== Eukaryotic translation initiation factor 3 subunit D (110681498), Aedes aegypti ==

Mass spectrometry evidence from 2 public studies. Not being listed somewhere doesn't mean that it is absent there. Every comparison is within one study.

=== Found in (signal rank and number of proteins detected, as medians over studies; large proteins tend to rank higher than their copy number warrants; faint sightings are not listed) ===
  Aag-2 cells  no. 260 of 1400 (1 study)
  Aag-2 cells (Aedes aegypti with Chikungunya virus)  no. 480 of 1300 (1 study)
  embryo (Aedes aegypti with Wolbachia pipientis)  no. 560 of 1000 (1 study)
  testis (Aedes aegypti with Wolbachia pipientis)  no. 1400 of 2400 (1 study)